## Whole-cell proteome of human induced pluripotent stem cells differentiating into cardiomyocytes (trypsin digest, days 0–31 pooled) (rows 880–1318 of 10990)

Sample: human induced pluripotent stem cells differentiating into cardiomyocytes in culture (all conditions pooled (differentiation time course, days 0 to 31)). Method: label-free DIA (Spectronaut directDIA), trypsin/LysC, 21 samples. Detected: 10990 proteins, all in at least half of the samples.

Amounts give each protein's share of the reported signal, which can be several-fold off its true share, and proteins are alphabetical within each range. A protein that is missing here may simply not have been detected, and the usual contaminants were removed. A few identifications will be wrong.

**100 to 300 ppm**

A0A0B4J203 (receptor protein-tyrosine kinase)
AASS
ABCF1
ABRACL
ACAD10
ACADSB
ACADVL
ACAT2
ACOT7
ACP1
ACSL3
ACTR1A
ADD1
ADSS2
AFDN
AFG3L2
AGK
AGPS
AHCTF1
AHSA1
AIMP1
AIMP2
AKR1A1
ALDH1B1
ALDH9A1
ALPL
AP2A2
AP2B1
ARCN1
ARHGDIA
ARID1A
ARL3
ARL8B
ARPC3
ASPH
ATP5MJ
ATP6V0D1
ATP6V1B2
BAX
BAZ1B
BCAS2
BCL2L2
BLMH
BRD4
BTF3L4
BUB3
BZW1
BZW2
CAD
CADM1
CAPNS1
CBS
CD63
CD99
CDC37
CENPC
CGNL1
CLIP2
CLPX
CLTA
CLU
CMAS
CNBP
CNP
COL6A1
COPB1
COPB2
COPS3
COPZ1
CPNE1
CPNE3
CPSF1
CPT2
CRYZ
CSDE1
CSNK2A1
CSNK2B
CSTF3
CTBP2
CTNNBL1
CUTA
CYP2S1
DAP3
DARS2
DBI
DCTN2
DDAH2
DDB1
DDT
DDX39A
DDX42
DDX46
DDX47
DDX56
DDX6
DKC1
DNAJA1
DNAJA3
DNAJB11
DNM2
DPM1
DPPA4
DPY30
DUT
DYNLL1
DYNLL2
DYNLRB1
EBNA1BP2
ECPAS
EEF1E1
EIF1
EIF2S2
EIF3E
EIF3G
EIF3H
EIF3I
EIF3L
EIF3M
EIF4A2
EIF4E
EIF4H
EIF5
EIF5B
EIF6
ELOB
ELOC
EMC1
EMD
ENAH
ENO2
ENST00000367384_6
ENST00000392594_11
ENST00000416539_2
ENST00000428192_11
ENST00000436669_20
ENST00000533003_11
ENST00000538857_12
ENST00000648098_7
EPCAM
EPHX1
ERO1A
EXOSC10
FAHD2A
FAM136A
FAM3C
FAM98B
FARSA
FARSB
FBN2
FDFT1
FDXR
FKBP1A
FKBP4
FLOT1
FMC1
G3BP2
GAA
GART
GCDH
GCN1
GDI1
GFM1
GGH
GLB1
GLOD4
GLYR1
GNAI3
GNL3
GORASP2
GOT1
GPC4
GPX1
GRHPR
GRPEL1
GSN
GSR
GSTK1
GTPBP4
HDGFL3
HDHD5
HEATR1
HELLS
HINT2
HK2
HLA-A
HM13
HMGN1
HOMER1
HSD17B12
IDH3A
IK
ILVBL
IPO4
IPO7
IPO9
ISOC2
IWS1
JPT2
KPNA6
KRAS
KTN1
L1TD1
LAMA1
LAP3
LBR
LIG3
LIN7A
LPCAT1
LRPAP1
LSM7
LSM8
LTA4H
LUC7L3
LYAR
LYPLA2
MAGOH
MAN2B1
MAP1B
MDK
MDN1
ME2
MESD
METAP1
MPDU1
MRPL11
MRPL15
MRPL17
MRPL19
MRPL37
MRPL4
MRPL45
MRPS22
MRPS23
MRPS27
MRPS34
MSN
MSTRG.2782.3_1
MSTRG.33933.6_9
MSTRG.6372.21_11
MT-ATP8
MTA1
MTCH1
MTDH
MTHFD1L
MTPN
MTREX
MYO1B
NAA15
NACAD
NAXE
NCLN
NDUFA2
NDUFA3
NDUFA9
NDUFB1
NDUFB9
NDUFS2
NDUFS7
NDUFS8
NDUFV1
NHERF1
NHP2
NIFK
NLN
NMT1
NNT
NOC2L
NPEPPS
NPTN
NSDHL
NSFL1C
NUCB1
NUDC
NUP133
NUP155
NUP205
NUP35
NUP50
NUP62
NUP88
NUP98
OCIAD1
OLA1
OPA1
OXSR1
PABPC4
PABPN1
PAFAH1B2
PAFAH1B3
PAK1
PALS2
PCCB
PCK2
PDAP1
PDCD11
PDCD6
PDHX
PDS5A
PDS5B
PEDS1-UBE2V1
PES1
PFDN5
PFDN6
PFKL
PFKM
PGAM5
PGM1
PHF5A
PLIN2
PMPCA
PMPCB
POLDIP3
POTEI
PPIG
PPIL1
PRMT5
PRPF4
PRPF40A
PRPF6
PSAT1
PSMA3
PSMA4
PSMA6
PSMB2
PSMB7
PSMD13
PSMD14
PSMD4
PSMD6
PSMD7
PSMD8
PTBP2
PTCD3
PTK7
PYM1
RAB11B
RAB18
RAB5A
RAB6A
RAD21
RAE1
RALYL
RANGAP1
RAP1B
RBM17
RBP1
RBPMS2
RDH11
REEP5
RFC3
RFC5
RGPD6
RHOT2
RPA1
RPA2
RPA3
RPAP3
RPL28
RPL34
RPRD1B
RPS10P5
RRS1
SACM1L
SAE1
SAMM50
SARS1
SART1
SCCPDH
SEC11A
SEC22B
SEC24C
SEC61G
SEPTIN11
SFXN3
SGTA
SLC25A1
SMARCB1
SMS
SMU1
SNRNP40
SNRPC
SNRPF
SNW1
SON
SPCS1
SPCS3
SPTLC1
SRI
SRM
SRP54
SRP68
SRPRB
SRSF5
STK24
STK26
STOM
STRAP
STRBP
STX7
SUCLA2
SUGP2
TAGLN2
TARS1
TBCA
TCEA1
TCF15
TECR
TIAL1
TICAM2/TMED7
TIMM50
TIMM8A
TM9SF4
TMED2
TMEM256
TMEM33
TMEM43
TMSB10
TOP2A
TOR1AIP1
TP53BP1
TPD52L2
TXNL1
U2SURP
UBA2
UBE2D1
UBE2K
UBTF
UQCRH
UQCRQ
USP10
USP39
VRK1
WBP11
XPO1
XRCC1
YARS1
YBX3
YWHAH
ZNF326